DEK (SAP domain-containing protein), Gallus gallus [Q5F422]

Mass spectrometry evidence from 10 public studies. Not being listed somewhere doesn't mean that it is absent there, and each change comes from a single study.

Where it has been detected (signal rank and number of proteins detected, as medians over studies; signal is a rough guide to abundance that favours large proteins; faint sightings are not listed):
* bursa of Fabricius (Gallus gallus with Reticuloendotheliosis virus)  rank 260 of 5600 (1 study)
* DT40 cells  rank 390 of 5100 (2 studies, 160 to 620)
* chondrogenic micromass culture  rank 760 of 5900 (1 study)
* brain  rank 1700 of 6300 (1 study)
* liver  rank 1300 of 3300 (2 studies, 720 to 2000)
* midbrain  rank 2000 of 5800 (1 study)

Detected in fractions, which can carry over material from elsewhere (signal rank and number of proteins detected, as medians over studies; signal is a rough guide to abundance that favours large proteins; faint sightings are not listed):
* DT40 cells, chromatin  rank 160 of 4200 (1 study)

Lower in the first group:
* day 15 vs day 1 of chondrogenic culture, in chondrogenic micromass cultures from chicken embryonic limb bud chondroprogenitor cells: 1.9x (n=3)

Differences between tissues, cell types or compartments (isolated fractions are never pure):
* migrasomes (collagen) vs cell body, in Gallus gallus embryo cells: 1.8x lower (n=3)
* migrasomes (trypsin) vs cell body, in Gallus gallus embryo cells: 2.4x lower (n=2)

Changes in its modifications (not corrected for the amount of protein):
* S295+S297+S300+S301 phosphorylation (Q5F422): 4 h incubation at 37.8 °C vs diapause, in chicken embryos (blastoderm): 1.5x higher (n=3)
* S301 phosphorylation (Q5F422): 4 h incubation at 37.8 °C vs diapause, in chicken embryos (blastoderm): 1.9x higher (n=3)
* S31 phosphorylation (Q5F422): 4 h incubation at 37.8 °C vs diapause, in chicken embryos (blastoderm): 1.3x higher (n=3)